# Metacaspase-2 (MCA2), Plasmodium falciparum

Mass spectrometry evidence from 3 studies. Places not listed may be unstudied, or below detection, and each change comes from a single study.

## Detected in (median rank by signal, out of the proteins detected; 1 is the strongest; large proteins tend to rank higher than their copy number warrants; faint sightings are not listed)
- cultured cells	no. 2100 of 3800 (2 studies, 2000 to 2300)
- gametocytes	no. 3000 of 4300 (1 study)

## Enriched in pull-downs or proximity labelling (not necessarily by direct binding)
- PhIL1-BirA-GFP with biotin vs wild-type 3D7 with biotin [streptavidin pull-downs from Plasmodium falciparum PfPhIL1-BirA-GFP blood-stage parasites vs streptavidin pull-downs from Plasmodium falciparum 3D7 blood-stage parasites]: 9.3× (n=2)
- PhIL1-BirA-GFP with biotin vs wild-type 3D7 with biotin [streptavidin pull-downs from Plasmodium falciparum PfPhIL1-BirA-GFP blood-stage parasites, biotinylated peptide eluate vs streptavidin pull-downs from Plasmodium falciparum 3D7 blood-stage parasites, biotinylated peptide eluate]: 11× (n=2)